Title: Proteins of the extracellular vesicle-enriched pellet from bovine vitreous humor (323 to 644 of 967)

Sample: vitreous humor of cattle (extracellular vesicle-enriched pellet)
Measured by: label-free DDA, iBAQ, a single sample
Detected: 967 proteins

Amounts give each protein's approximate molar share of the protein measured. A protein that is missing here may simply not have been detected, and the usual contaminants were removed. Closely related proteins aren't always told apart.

SERPINC1 (Antithrombin-III) [P41361]: 0.025%; GDI2 (Rab GDP dissociation inhibitor beta) [P50397]: 0.025%; PPP2CA (Serine/threonine-protein phosphatase 2A catalytic subunit alpha isoform) [P67774]: 0.025%; SULT4A1 (Sulfotransferase family 4A, member 1) [Q17QV7]: 0.024%; ATIC (Bifunctional purine biosynthesis protein ATIC) [Q0VCK0]: 0.024%; SERPINF2 (Alpha-2-antiplasmin) [P28800]: 0.024%; C1S (Complement C1s subcomponent) [Q0VCX1]: 0.024%; HP (Haptoglobin) [Q2TBU0]: 0.024%; COPS3 (COP9 signalosome complex subunit 3) [A6H7B5]: 0.024%; NUDT3 (Diphosphoinositol polyphosphate phosphohydrolase 1) [A2VE79]: 0.024%; RTCB (RNA-splicing ligase RtcB homolog) [Q5E9T9]: 0.024%; LOC100139891 (palmitoyl-protein hydrolase) [E1BIB8]: 0.023%; GSK3A (GSK3A protein) [A6QLB8]: 0.023%; ARPC1A (Actin-related protein 2/3 complex subunit 1A) [Q1JP79]: 0.023%; STAT1 (Signal transducer and activator of transcription) [B0JYL6]: 0.023%; DIRAS1 (Uncharacterized protein) [G5E6L2]: 0.023%; CDC42 (Cell division control protein 42 homolog) [Q2KJ93]: 0.023%; CALB1 (Calbindin) [P04467]: 0.023%; API5 (Uncharacterized protein) [E1BEI0]: 0.022%; ACO1 (Cytoplasmic aconitate hydratase) [Q0VCU1]: 0.022%.
CAPZB (F-actin-capping protein subunit beta) [P79136]: 0.022%; ARL8B (ADP-ribosylation factor-like protein 8B) [Q2KI07]: 0.022%; FARSA (FARSA protein) [A7MBD4]: 0.022%; XPO1 (Uncharacterized protein) [E1BE98]: 0.022%; NCALD/HPCA/HPCAL1 (Neurocalcin-delta) [P61602]: 0.022%; PPP1CB/PPP1CC/PPP1CA (Serine/threonine-protein phosphatase PP1-beta catalytic subunit) [Q3SWW9]: 0.022%; PDCD6IP (Uncharacterized protein) [E1BKM4]: 0.022%; ARPC3 (Actin-related protein 2/3 complex subunit 3) [Q3T035]: 0.022%; SPR (Sepiapterin reductase) [Q17QK8]: 0.022%; GPS1 (Uncharacterized protein) [F1MP10]: 0.021%; GMPR2 (GMP reductase 2) [Q32L93]: 0.021%; CCT6A (T-complex protein 1 subunit zeta) [Q3MHL7]: 0.021%; USO1 (General vesicular transport factor p115) [P41541]: 0.021%; ELOC (Elongin-C) [Q2KII4]: 0.021%; PPP2R5E (Serine/threonine-protein phosphatase 2A 56 kDa regulatory subunit epsilon isoform) [A4FV68]: 0.021%; EIF4A1 (Eukaryotic initiation factor 4A-I) [Q3SZ54]: 0.021%; MAP2K2 (MAP2K2 protein) [Q17QH2]: 0.021%; GET3 (ATPase GET3) [A5PJI5]: 0.021%; SARS1 (Serine--tRNA ligase, cytoplasmic) [Q9GMB8]: 0.021%; MFGE8 (Lactadherin) [Q95114]: 0.02%.
SLITRK2 (Uncharacterized protein) [G3N2N1]: 0.02%; TXNL1 (Uncharacterized protein) [F1MLV3]: 0.02%; UBE2V1 (Ubiquitin-conjugating enzyme E2 variant 1) [Q3SZ52]: 0.02%; ARPC4 (Actin-related protein 2/3 complex subunit 4) [Q148J6]: 0.02%; RAB5A (Ras-related protein Rab-5A) [Q0IIG7]: 0.02%; SNU13 (NHP2-like protein 1) [Q3B8S0]: 0.02%; NUDC (Nuclear migration protein nudC) [Q17QG2]: 0.02%; NAPB (Beta-soluble NSF attachment protein) [P81126]: 0.02%; SEPTIN7 (Septin-7) [Q6Q137]: 0.02%; PHYHIPL (Phytanoyl-CoA hydroxylase interacting protein-like) [Q32L96]: 0.02%; DFNA5 (Gasdermin E) [E1BFC3]: 0.02%; OXR1 (Oxidation resistance protein 1) [A5PKL1]: 0.02%; RPL14 (Large ribosomal subunit protein eL14) [Q3T0U2]: 0.019%; CLTC (Clathrin heavy chain 1) [P49951]: 0.019%; TKFC (Triokinase/FMN cyclase) [Q58DK4]: 0.019%; B4GALT1 (Beta-1,4-galactosyltransferase 1) [P08037]: 0.019%; KPNB1 (Uncharacterized protein) [E1BFV0]: 0.019%; DCLK1 (DCLK1 protein) [A8E644]: 0.019%; RAP1GAP (RAP1 GTPase activating protein) [Q08E64]: 0.019%; PRPS1 (Ribose-phosphate pyrophosphokinase 1) [Q2HJ58]: 0.019%.
CBLN2 (CBLN2 protein) [A5PJP4]: 0.019%; DPYSL3 (DPYSL3 protein) [A7MBI5]: 0.019%; BASP1 (Brain acid soluble protein 1) [P80724]: 0.019%; ATP6V1C1 (V-type proton ATPase subunit C 1) [P21282]: 0.019%; ZRANB2 (Zinc finger Ran-binding domain-containing protein 2) [A7YWH2]: 0.019%; EIF1 (Eukaryotic translation initiation factor 1) [Q5E938]: 0.018%; FBLN5 (Fibulin-5) [Q5EA62]: 0.018%; ITIH1 (Inter-alpha-trypsin inhibitor heavy chain H1) [Q0VCM5]: 0.018%; CAB39 (Calcium-binding protein 39) [Q29RI6]: 0.018%; C5orf51 (RAB7A interacting MON1-CCZ1 complex subunit 1) [E1BBG4]: 0.018%; CD9 (CD9 antigen) [P30932]: 0.018%; MAP2K4 (MAP2K4 protein) [A5PJP8]: 0.018%; SELENOP (Selenoprotein P) [P49907]: 0.018%; MPP6 (Uncharacterized protein) [F1MU05]: 0.018%; ATP6V1H (V-type proton ATPase subunit H) [O46563]: 0.018%; HMGCS1 (Uncharacterized protein) [F6RJG0]: 0.018%; HSPA13 (Heat shock 70 kDa protein 13) [Q2TBX4]: 0.018%; NCL (Uncharacterized protein) [E1B8K6]: 0.018%; PTPA (Serine/threonine-protein phosphatase 2A activator) [Q2KJ44]: 0.018%; CCT4 (T-complex protein 1 subunit delta) [Q2T9X2]: 0.017%.
CPQ (Carboxypeptidase Q) [Q17QK3]: 0.017%; DCPS (m7GpppX diphosphatase) [Q8MJJ7]: 0.017%; CUL3 (Uncharacterized protein) [E1BIN5]: 0.017%; GART (Trifunctional purine biosynthetic protein adenosine-3) [Q59A32]: 0.017%; THBS4 (Thrombospondin-4) [Q3SWW8]: 0.017%; ATXN10 (Ataxin-10) [Q2TBW0]: 0.017%; LIN7A/LIN7C (Protein lin-7 homolog A) [Q32LM6]: 0.017%; PPP2R2A (Serine/threonine-protein phosphatase 2A 55 kDa regulatory subunit B) [F1MG56]: 0.017%; SYNJ1 (Synaptojanin-1) [O18964]: 0.016%; MPP1 (55 kDa erythrocyte membrane protein) [Q17QN6]: 0.016%; LGALS1 (Galectin-1) [P11116]: 0.016%; RAB7A (Ras-related protein Rab-7a) [Q3T0F5]: 0.016%; PITPNB (Phosphatidylinositol transfer protein beta isoform) [Q9TR36]: 0.016%; KHDRBS1 (KH domain containing, RNA binding, signal transduction associated 1) [Q29RQ2]: 0.016%; LRIT1 (Uncharacterized protein) [E1BKZ2]: 0.016%; ECM2 (Extracellular matrix protein 2) [Q3MHH9]: 0.016%; bMK (Midkine) [Q9N0E6]: 0.016%; KRAS (Uncharacterized protein) [E1BMX0]: 0.016%; VTN (Uncharacterized protein) [Q3ZBS7]: 0.016%; GNAT1/GNAT3/GNAT2 (Guanine nucleotide-binding protein G(t) subunit alpha-1) [P04695]: 0.016%.
GM2A (Uncharacterized protein) [E1BI28]: 0.016%; FN3KRP (Fructosamine 3 kinase related protein) [Q0P592]: 0.016%; FKBP3 (Peptidyl-prolyl cis-trans isomerase FKBP3) [P26884]: 0.016%; YKT6 (Synaptobrevin homolog YKT6) [Q3T000]: 0.016%; PSME1 (Proteasome activator complex subunit 1) [Q4U5R3]: 0.015%; TMEM132A (Uncharacterized protein) [F1MEA1]: 0.015%; DLG2 (Uncharacterized protein) [E1BCJ5]: 0.015%; RAB1A (RAB1A, member RAS oncogene family) [A1L528]: 0.015%; GLA (Uncharacterized protein) [E1B725]: 0.015%; CSE1L (Exportin-2) [A5D785]: 0.015%; RHO (Rhodopsin) [P02699]: 0.015%; MYO6 (Unconventional myosin-VI) [E1BPK6]: 0.015%; AGRN (Uncharacterized protein) [F1MSI2]: 0.015%; GBA1 (Lysosomal acid glucosylceramidase) [Q2KHZ8]: 0.015%; CAPZA2 (F-actin-capping protein subunit alpha-2) [Q5E997]: 0.015%; SNX2 (Sorting nexin-2) [Q2TBW7]: 0.014%; GUK1 (Guanylate kinase) [P46195]: 0.014%; B3GALNT1 (Uncharacterized protein) [G3N3L8]: 0.014%; DCXR (L-xylulose reductase) [Q1JP75]: 0.014%; IPO7 (Uncharacterized protein) [E1BGE5]: 0.014%.
CRYBA2 (Beta-crystallin A2) [P26444]: 0.014%; BOLA2B (Uncharacterized protein) [F1MYN0]: 0.014%; RAB2A (RAB2A, member RAS oncogene family) [Q148J4]: 0.014%; NRXN2 (Uncharacterized protein) [E1BFN9]: 0.014%; CCT7 (T-complex protein 1 subunit eta) [Q2NKZ1]: 0.014%; ST6GAL2 (Beta-galactoside alpha-2,6-sialyltransferase 2) [A5D7T4]: 0.014%; HDGF (Hepatoma-derived growth factor) [Q9XSK7]: 0.014%; TSN (Translin) [Q08DM8]: 0.014%; SLC25A5/SLC25A4/SLC25A6 (ADP/ATP translocase 2) [Q8SQH5]: 0.014%; RAB6B (Ras-related protein Rab-6B) [A6QR46]: 0.014%; MOBKL1B (MOB1, Mps One Binder kinase activator-like 1B (Yeast)) [Q0VCJ5]: 0.014%; RTN4 (Reticulon) [F1N405]: 0.014%; CDK5 (Cyclin-dependent kinase 5) [Q02399]: 0.014%; IAH1 (Isoamyl acetate-hydrolyzing esterase 1 homolog) [Q3SZ16]: 0.014%; F1MVK1 (Uncharacterized protein): 0.013%; SERPINA5 (Plasma serine protease inhibitor) [Q9N2I2]: 0.013%; ADPGK (ADP-dependent glucokinase) [A2VE47]: 0.013%; UBE2L3 (Ubiquitin-conjugating enzyme E2 L3) [Q3MHP1]: 0.013%; CHADL (Uncharacterized protein) [F1MCU5]: 0.013%; ENTPD6 (Uncharacterized protein) [F1MW66]: 0.013%.
ASAH1 (Acid ceramidase) [Q17QB3]: 0.013%; CCT3 (T-complex protein 1 subunit gamma) [Q3T0K2]: 0.013%; APPL1 (APPL1 protein) [A5PKI0]: 0.013%; CCT5 (Uncharacterized protein) [F1MWD3]: 0.013%; ANXA6 (Annexin A6) [P79134]: 0.013%; HSPG2 (Uncharacterized protein) [F1MER7]: 0.013%; TIPRL (TIP41, TOR signaling pathway regulator-like (S. cerevisiae)) [Q29RT7]: 0.013%; PFKP (6-phosphofructokinase) [E1BCW3]: 0.013%; VDAC1 (Non-selective voltage-gated ion channel VDAC1) [P45879]: 0.013%; PSMA5 (Proteasome subunit alpha type-5) [Q5E987]: 0.013%; CCT8 (T-complex protein 1 subunit theta) [Q3ZCI9]: 0.012%; canx (Canx protein) [A7Z066]: 0.012%; VPS35 (Vacuolar protein sorting-associated protein 35) [Q2HJG5]: 0.012%; MAPRE1 (Microtubule-associated protein RP/EB family member 1) [Q3ZBD9]: 0.012%; PAK3 (Uncharacterized protein) [E1B7J7]: 0.012%; CIAPIN1 (Anamorsin) [Q5EAC7]: 0.012%; BSG (Basigin) [Q3ZBX0]: 0.012%; LGMN (Legumain) [Q95M12]: 0.012%; HSPA4L (Uncharacterized protein) [E1BBT9]: 0.012%; LOC517833 (TNF superfamily member 12) [F1MX43]: 0.012%.
SRSF2 (Serine/arginine-rich splicing factor 2) [Q3MHR5]: 0.012%; RAB10 (RAB10 protein) [A6QLS9]: 0.012%; ACP1 (Low molecular weight phosphotyrosine protein phosphatase) [P11064]: 0.012%; SERPINA10 (SERPINA10 protein) [A5PJ69]: 0.012%; UFC1 (Ubiquitin-fold modifier-conjugating enzyme 1) [Q5E953]: 0.012%; SHBG (SHBG protein) [A5PKC2]: 0.012%; CNDP2 (Cytosolic non-specific dipeptidase) [Q3ZC84]: 0.012%; HMGN3 (High mobility group nucleosome-binding domain-containing protein 3) [Q3ZBV4]: 0.012%; CTSF (Cathepsin F) [Q0VCU3]: 0.012%; CAMK2D (Calcium/calmodulin-dependent protein kinase type II subunit delta) [Q2HJF7]: 0.012%; ARPC2 (Actin-related protein 2/3 complex subunit 2) [Q3MHR7]: 0.011%; CD59 (CD59 molecule, complement regulatory protein) [Q32PA1]: 0.011%; B4GALT4 (UDP-Gal:betaGlcNAc beta 1,4-galactosyltransferase, polypeptide 4) [Q32LF7]: 0.011%; VCP (Transitional endoplasmic reticulum ATPase) [Q3ZBT1]: 0.011%; PLA1A (Phospholipase A1 member A) [Q5E9H0]: 0.011%; NPEPPS (Uncharacterized protein) [E1BP91]: 0.011%; DDX17 (DDX17 protein) [A7E307]: 0.011%; NAP1L1 (Nucleosome assembly protein 1-like 1) [A6H767]: 0.011%; BPNT2 (Golgi-resident adenosine 3',5'-bisphosphate 3'-phosphatase) [Q2KJ53]: 0.011%; GUCY1B1 (Guanylate cyclase soluble subunit beta-1) [P16068]: 0.011%.
AMPH (AMPH protein) [A5D783]: 0.011%; PTPN11 (Tyrosine-protein phosphatase non-receptor type) [F1N339]: 0.011%; UBA5 (Ubiquitin-like modifier-activating enzyme 5) [A7MAZ3]: 0.011%; WBP2 (Uncharacterized protein) [E1BGX4]: 0.011%; RDH5 (Retinol dehydrogenase 5) [Q27979]: 0.011%; PTGR1 (Prostaglandin reductase 1) [Q3SZJ4]: 0.011%; SLC16A1 (Monocarboxylate transporter 1) [Q3MHW6]: 0.011%; DEK (DEK protein) [A5PJQ1]: 0.011%; ANXA1 (Annexin A1) [P46193]: 0.011%; KNG2 (Kininogen-2) [P01045]: 0.011%; COL18A1 (Uncharacterized protein) [F1N6W9]: 0.011%; CD14 (Monocyte differentiation antigen CD14) [Q95122]: 0.011%; CFAP20 (Cilia- and flagella-associated protein 20) [Q6B857]: 0.01%; LCMT1 (Leucine carboxyl methyltransferase 1) [Q3T0H0]: 0.01%; BANF1 (Barrier-to-autointegration factor) [P61283]: 0.01%; ITIH2 (Inter-alpha-trypsin inhibitor heavy chain H2) [F1MNW4]: 0.01%; HDHD1A (Haloacid dehalogenase-like hydrolase domain containing 1A) [Q2KJ86]: 0.01%; COPS4 (COP9 signalosome complex subunit 4) [Q3SZA0]: 0.01%; WNT7A (Protein Wnt) [F1N6L8]: 0.01%; COPS2 (Uncharacterized protein) [G3X736]: 0.01%.
ACP2 (Lysosomal acid phosphatase) [Q0P5F0]: 0.01%; CUL4B (Uncharacterized protein) [E1BFD5]: 0.01%; SMAP1 (Uncharacterized protein) [F1MU99]: 0.01%; TWF1 (Twinfilin-1) [Q56JV6]: 0.01%; HSP90B1 (Endoplasmin) [Q95M18]: 0.01%; GDAP1L1 (Ganglioside-induced differentiation-associated protein 1-like 1) [Q1JPF3]: 0.01%; VTA1 (Vacuolar protein sorting-associated protein VTA1 homolog) [Q32L63]: 0.01%; EPHX1 (Epoxide hydrolase 1, microsomal (Xenobiotic)) [Q3ZCJ6]: 0.0099%; PPM1E (Uncharacterized protein) [F1N580]: 0.0099%; ARHGAP1 (Uncharacterized protein) [F6RWK1]: 0.0099%; PAM (Peptidyl-glycine alpha-amidating monooxygenase) [P10731]: 0.0098%; COPS7A (Uncharacterized protein) [F6QE33]: 0.0098%; BLVRA (BLVRA protein) [A5D7K0]: 0.0096%; PAFAH1B1 (Platelet-activating factor acetylhydrolase IB subunit beta) [P43033]: 0.0096%; AP3B2 (Uncharacterized protein) [E1BME2]: 0.0096%; NDRG3 (Protein NDRG3) [A7MB28]: 0.0096%; VAT1 (Uncharacterized protein) [F1MUP9]: 0.0096%; CDC37 (Hsp90 co-chaperone Cdc37) [Q5EAC6]: 0.0095%; GARS (GARS protein) [A5D7A2]: 0.0095%; H1-2/H1-1/H1-3 (Histone H1.2) [P02253]: 0.0095%.
NELL2 (Protein kinase C-binding protein NELL2) [A6QR11]: 0.0094%; MSTN (Growth/differentiation factor 8) [O18836]: 0.0094%; RAB3C (Ras-related protein Rab-3C) [P10949]: 0.0094%; CORO1C (Coronin) [A2VDN8]: 0.0094%; GSK3B (Uncharacterized protein) [F1MIC3]: 0.0094%; COL2A1 (Collagen alpha-1(II) chain) [P02459]: 0.0094%; AMBP (Protein AMBP) [P00978]: 0.0094%; ABHD14A (Uncharacterized protein) [E1BDS4]: 0.0093%; KIF5C (Uncharacterized protein) [F6RAG5]: 0.0093%; GMPS (Uncharacterized protein) [F1MC86]: 0.0093%; CHST3 (Uncharacterized protein) [E1BPN4]: 0.0093%; SUGT1 (Protein SGT1 homolog) [Q2KIK0]: 0.0092%; COMT (Catechol O-methyltransferase) [A7MBI7]: 0.0091%; DAG1 (Dystroglycan 1) [O18738]: 0.0091%; COL6A1 (Uncharacterized protein) [E1BI98]: 0.0091%; CHORDC1 (Cysteine and histidine-rich domain-containing protein 1) [Q29RL2]: 0.009%; LCP1 (Uncharacterized protein) [F1MYX5]: 0.009%; PAK1 (Serine/threonine-protein kinase PAK 1) [Q08E52]: 0.0089%; SNTB1 (Uncharacterized protein) [F1MDV3]: 0.0088%; FN3K (Uncharacterized protein) [F1MK10]: 0.0088%.
KIFBP (KIF-binding protein) [Q3SYS9]: 0.0087%; ARL2 (ADP-ribosylation factor-like protein 2) [Q2TA37]: 0.0087%; LBP (Lipopolysaccharide-binding protein) [Q2TBI0]: 0.0086%; SMOC1 (SPARC related modular calcium binding 1) [A0JNE0]: 0.0086%; GSTM4 (Glutathione S-transferase Mu 1) [A1A4L7]: 0.0086%; PACSIN1 (Protein kinase C and casein kinase substrate in neurons protein 1) [A7MBI0]: 0.0086%; LUM (Lumican) [Q05443]: 0.0086%; ERI3 (ERI1 exoribonuclease 3) [A6QLH5]: 0.0086%; DDX1 (ATP-dependent RNA helicase DDX1) [Q0IIK5]: 0.0085%; SBDS (Ribosome maturation protein SBDS) [Q3SWZ6]: 0.0085%; SMS (Spermine synthase) [Q3SZA5]: 0.0084%; SEPTIN6/SEPTIN11 (Septin-6) [Q3SZN0]: 0.0084%; HMCN1 (Uncharacterized protein) [E1BE11]: 0.0084%; GUCY1A1 (Guanylate cyclase soluble subunit alpha-1) [P19687]: 0.0083%; UNC119 (Protein unc-119 homolog A) [Q3SYR2]: 0.0083%; FAIM (Fas apoptotic inhibitory molecule 1) [Q0IIF6]: 0.0082%; ANXA5 (Annexin A5) [P81287]: 0.0082%; C8A (Uncharacterized protein) [F1MX87]: 0.0081%; PRKAR2B (cAMP-dependent protein kinase type II-beta regulatory subunit) [P31322]: 0.0081%; COPS7B (COP9 signalosome complex subunit 7b) [Q2KI56]: 0.0081%.
NARS (Asparagine--tRNA ligase, cytoplasmic) [Q2KJG3]: 0.008%; DIRAS2 (Uncharacterized protein) [F1N2Q9]: 0.0079%; RPRD1A (Regulation of nuclear pre-mRNA domain-containing protein 1A) [Q0P5J9]: 0.0079%; C8G (C8G protein) [A8YXZ2]: 0.0079%; PLXDC2 (Plexin domain containing 2) [A0JN47]: 0.0078%; STIP1 (Stress-induced-phosphoprotein 1) [Q3ZBZ8]: 0.0078%; PPT1 (Palmitoyl-protein thioesterase 1) [P45478]: 0.0077%; PGM2 (PGM2 protein) [A6QQ11]: 0.0077%; DPYSL5 (DPYSL5 protein) [A8E641]: 0.0077%; SLC1A3 (Excitatory amino acid transporter 1) [P46411]: 0.0076%; ADSL (Adenylosuccinate lyase) [A3KN12]: 0.0076%; ILF2 (Uncharacterized protein) [F2Z4E7]: 0.0076%; FETUB (Fetuin-B) [Q58D62]: 0.0076%; HACD3 (Very-long-chain (3R)-3-hydroxyacyl-CoA dehydratase 3) [A7YY55]: 0.0075%; GPLD1 (Phosphatidylinositol-glycan-specific phospholipase D) [F1MNM2]: 0.0075%; CAMKK1 (Uncharacterized protein) [E1BIP3]: 0.0075%; TTLL12 (Uncharacterized protein) [F1N5K2]: 0.0074%; CAMKV (CaM kinase-like vesicle-associated) [Q08DK8]: 0.0074%; AASDHPPT (Uncharacterized protein) [F1MS62]: 0.0074%; MYL6 (Myosin light polypeptide 6) [P60661]: 0.0074%.
CYRIB (CYFIP-related Rac1 interactor B) [Q2KJI3]: 0.0073%; GSTA4 (Glutathione S-transferase A4) [Q5E9G0]: 0.0073%; FIS1 (Mitochondrial fission 1 protein) [Q3T0I5]: 0.0072%; GNAI2 (GNAI2 protein) [A7MBH9]: 0.0072%; OSGEP (tRNA N6-adenosine threonylcarbamoyltransferase) [Q0VCI1]: 0.0072%; NRXN1 (Neurexin-1) [Q28146]: 0.0072%; RSU1 (Ras suppressor protein 1) [Q5E9C0]: 0.0071%; HS6ST3 (Uncharacterized protein) [E1BJP5]: 0.0071%; DNPEP (Aspartyl aminopeptidase) [Q2HJH1]: 0.0071%; PSME2 (Proteasome activator complex subunit 2) [Q5E9G3]: 0.0071%; GMPPB (Mannose-1-phosphate guanylyltransferase catalytic subunit beta) [Q2YDJ9]: 0.0071%; CACHD1 (Uncharacterized protein) [F1N4N7]: 0.0071%; PSMF1 (Proteasome inhibitor PI31 subunit) [Q3SX30]: 0.0071%; GABARAPL2 (Gamma-aminobutyric acid receptor-associated protein-like 2) [P60519]: 0.007%; HNRNPH2 (Heterogeneous nuclear ribonucleoprotein H2) [Q3SZF3]: 0.007%; PGRMC2 (PGRMC2 protein) [A5PJQ6]: 0.0069%; GORASP2 (Uncharacterized protein) [F1MSB5]: 0.0069%; PLCXD3 (PI-PLC X domain-containing protein 3) [A6QNU9]: 0.0069%; RPA1 (Replication protein A1, 70kDa) [Q0VCV0]: 0.0069%; CYRIA (CYFIP-related Rac1 interactor A) [Q17QT7]: 0.0068%.
ISOC1 (Isochorismatase domain-containing protein 1) [A6QLY4]: 0.0068%; TBCD (Tubulin-specific chaperone D) [Q28205]: 0.0068%; AP3M2 (Uncharacterized protein) [E1B763]: 0.0068%; BZW1 (Uncharacterized protein) [F1MZK4]: 0.0068%; TBCB (Tubulin-folding cofactor B) [Q5E951]: 0.0067%; RELN (Reelin) [F1MUS6]: 0.0067%; PRELP (Prolargin) [Q9GKN8]: 0.0067%; BCL2L13 (Uncharacterized protein) [F1MNK0]: 0.0067%; CBLN1 (Cerebellin-1) [P86437]: 0.0066%; PCSK1 (Neuroendocrine convertase 1) [Q9GLR1]: 0.0066%; LGI2 (Uncharacterized protein) [F1MZT1]: 0.0066%; UBE2I (SUMO-conjugating enzyme UBC9) [A6H744]: 0.0065%; PGM3 (Uncharacterized protein) [F1MS56]: 0.0065%; PPP1R2 (Protein phosphatase inhibitor 2) [Q3SZX2]: 0.0064%; UGP2 (UTP--glucose-1-phosphate uridylyltransferase) [Q07130]: 0.0064%; PURB (Uncharacterized protein) [G3N0W8]: 0.0064%; CUL5 (Uncharacterized protein) [F1N7B5]: 0.0063%; MTHFD1 (MTHFD1 protein) [A4FUD0]: 0.0063%; EPB41L2 (Uncharacterized protein) [E1BDB0]: 0.0063%; MGAT1 (MGAT1 protein) [Q5E9I4]: 0.0062%.
ANXA2 (Annexin A2) [P04272]: 0.0062%; DDX6 (Uncharacterized protein) [E1BDM8]: 0.0062%.